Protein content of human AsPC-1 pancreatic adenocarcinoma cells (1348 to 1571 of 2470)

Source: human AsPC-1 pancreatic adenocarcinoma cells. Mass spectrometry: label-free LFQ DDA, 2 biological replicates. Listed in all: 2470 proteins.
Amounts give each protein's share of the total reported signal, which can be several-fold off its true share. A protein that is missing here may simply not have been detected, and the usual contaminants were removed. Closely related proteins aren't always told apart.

PRMT5: 50 ppm; ABHD10: 50 ppm; ARF6: 50 ppm; CRK: 50 ppm; DDX23: 50 ppm; APLP2: 50 ppm; RTRAF: 50 ppm; CKAP5: 49 ppm; HSD17B12: 49 ppm; PDCD10: 49 ppm; KPNA4: 49 ppm, detected in 1 of 2; IKBIP: 49 ppm; NUP50: 49 ppm; C11orf54: 49 ppm; SNRNP40: 49 ppm, detected in 1 of 2; TM9SF2: 48 ppm; DIABLO: 48 ppm; ATP6V1C1: 48 ppm; COPZ1: 48 ppm; PTPN12: 48 ppm; PNN: 48 ppm; MCM4: 48 ppm; PRDX4: 48 ppm; PCNP: 48 ppm; MCU: 48 ppm; SARG: 48 ppm; RPL37A: 47 ppm, detected in 1 of 2; ZNF326: 47 ppm.
TAX1BP3: 47 ppm, detected in 1 of 2; PFDN1: 47 ppm; NCBP1: 47 ppm; EIF2A: 47 ppm; HTATIP2: 47 ppm; NMT1: 47 ppm; GLB1: 47 ppm; CPSF7: 47 ppm; MOB1A: 47 ppm; NDUFS6: 47 ppm; TCERG1: 46 ppm; SEC23IP: 46 ppm; BOP1: 46 ppm; SNX2: 46 ppm; H1-0: 46 ppm; NAGK: 46 ppm; PES1: 46 ppm; SEPHS1: 46 ppm; CENPV: 46 ppm, detected in 1 of 2; GMFB: 46 ppm; SRP68: 46 ppm; EMD: 46 ppm; CAVIN2: 45 ppm; UBA3: 45 ppm; MACROD1: 45 ppm; RAVER1: 45 ppm; HSDL2: 45 ppm, detected in 1 of 2; TBCB: 45 ppm.
PSME3: 45 ppm; CDC5L: 45 ppm; PITPNB: 45 ppm; SVIL: 45 ppm; DYNC1LI2: 45 ppm; TBRG4: 45 ppm; YBX3: 44 ppm; SNX1: 44 ppm; GALK1: 44 ppm; BAG2: 44 ppm; NLN: 44 ppm; ERGIC1: 44 ppm; WDR12: 44 ppm; M6PR: 44 ppm; HTATSF1: 44 ppm; LONP1: 44 ppm, detected in 1 of 2; PDCD4: 44 ppm; ZC3H15: 44 ppm; ZNF207: 44 ppm; CRAT: 44 ppm; ARL1: 43 ppm; EIF1: 43 ppm, detected in 1 of 2; GRB2: 43 ppm; SRC: 43 ppm; CAVIN1: 43 ppm; SELENBP1: 43 ppm; RAE1: 43 ppm; REXO2: 43 ppm, detected in 1 of 2.
MDK: 43 ppm; ATP2B1: 43 ppm; NDUFS3: 43 ppm; TRIP10: 43 ppm; DHRS4: 43 ppm; CTNNBL1: 43 ppm; CAPN5: 43 ppm; PURB: 43 ppm; PTTG1IP: 43 ppm; PFAS: 42 ppm; RRP12: 42 ppm; PSMA2: 42 ppm, detected in 1 of 2; PRKAG1: 42 ppm; GMDS: 42 ppm; MAP2K1: 42 ppm, detected in 1 of 2; TXNL1: 42 ppm; COPS5: 42 ppm; CCAR1: 42 ppm; SMAP: 41 ppm; CUL3: 41 ppm; TRA2A: 41 ppm; GOLGA3: 41 ppm, detected in 1 of 2; RRAS: 41 ppm; DDX39A: 41 ppm; SNRPB2: 41 ppm, detected in 1 of 2; GSDMD: 41 ppm; PMPCA: 41 ppm; PDHX: 41 ppm.
SH2D4A: 41 ppm; SNX6: 41 ppm; ADGRE5: 41 ppm; VAV2: 40 ppm; SNRPA: 40 ppm, detected in 1 of 2; AP1M1: 40 ppm, detected in 1 of 2; OPTN: 40 ppm; SERPINB9: 40 ppm; NDUFB10: 40 ppm; SLC7A5: 40 ppm; TIMM50: 40 ppm; DNAJB11: 40 ppm; FAM107B: 40 ppm; PPME1: 40 ppm; PRKAR1A: 40 ppm; MSLN: 40 ppm; NUP153: 40 ppm; UQCR10: 40 ppm, detected in 1 of 2; ALCAM: 39 ppm; TP53I3: 39 ppm; CARM1: 39 ppm; MRPL43: 39 ppm; CD46: 39 ppm; FCHO2: 39 ppm, detected in 1 of 2; RNPS1: 39 ppm; UCHL5: 39 ppm; GRSF1: 39 ppm; MBOAT7: 39 ppm.
NUP205: 39 ppm; TMED2: 39 ppm; ATP6V1E1: 38 ppm; RDX: 38 ppm; GBE1: 38 ppm; ACTL6A: 38 ppm, detected in 1 of 2; IRS2: 38 ppm, detected in 1 of 2; CTBP2: 38 ppm; SAMM50: 38 ppm; RELA: 37 ppm; CNP: 37 ppm; SMARCC2: 37 ppm; HMGN1: 37 ppm, detected in 1 of 2; LARP1: 37 ppm; OCIAD1: 37 ppm; RSU1: 37 ppm; NAT10: 37 ppm; NDUFA5: 37 ppm, detected in 1 of 2; COPS6: 37 ppm; SMNDC1: 36 ppm; PPP1R1B: 36 ppm; QDPR: 36 ppm; HSD17B11: 36 ppm; DIS3: 36 ppm; FAM83H: 36 ppm; SMAD3/SMAD2: 36 ppm; RAD21: 36 ppm; FTSJ3: 36 ppm.
ARL6IP5: 36 ppm; HDHD5: 36 ppm; GCA: 36 ppm; TNPO3: 36 ppm; SRP54: 36 ppm; LMAN1: 36 ppm, detected in 1 of 2; SPAG9: 36 ppm; RAB3GAP1: 36 ppm; P4HA1: 36 ppm; F3: 36 ppm; WDR77: 36 ppm; ASS1: 36 ppm; CPPED1: 36 ppm, detected in 1 of 2; LRATD2: 35 ppm, detected in 1 of 2; CDC42BPB: 35 ppm; WDR82: 35 ppm; TIMM44: 35 ppm; TRMT10C: 35 ppm; DYNC1LI1: 35 ppm; PYM1: 35 ppm; SDC1: 35 ppm; NPC2: 35 ppm, detected in 1 of 2; GMPR2: 35 ppm; GCHFR: 35 ppm; PLBD2: 35 ppm; MAP2K3: 35 ppm; TPP1: 35 ppm, detected in 1 of 2; DHRS3: 35 ppm.
MAVS: 35 ppm; MROH1: 34 ppm, detected in 1 of 2; HEBP2: 34 ppm; MRPL1: 34 ppm; PHPT1: 34 ppm, detected in 1 of 2; RO60: 34 ppm, detected in 1 of 2; SLC16A1: 34 ppm; DFFA: 34 ppm; ATP6V1G1: 34 ppm; HNMT: 34 ppm, detected in 1 of 2; PODXL: 34 ppm; IGBP1: 34 ppm; IRF2BP2: 34 ppm, detected in 1 of 2; NDUFV2: 34 ppm; WDFY1: 34 ppm; HEXA: 34 ppm; SNX5: 34 ppm; NDUFAF2: 34 ppm, detected in 1 of 2; SH3GLB1: 34 ppm; THYN1: 34 ppm; YTHDF3: 33 ppm, detected in 1 of 2; WASF2: 33 ppm; PTK2: 33 ppm; DCTPP1: 33 ppm; ACAT2: 33 ppm, detected in 1 of 2; MTA2: 33 ppm; OSBPL3: 33 ppm, detected in 1 of 2; TXNDC12: 33 ppm, detected in 1 of 2.